## ENPP1 (Uncharacterized protein) in Cavia porcellus [H0VSW3]

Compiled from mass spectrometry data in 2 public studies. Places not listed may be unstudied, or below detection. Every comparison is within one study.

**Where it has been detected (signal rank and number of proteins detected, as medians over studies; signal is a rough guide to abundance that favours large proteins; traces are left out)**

• sclera  #710 of 6100 (1 study)
• cochlea  #400 of 1300 (1 study)
• choroid  #1000 of 6700 (1 study)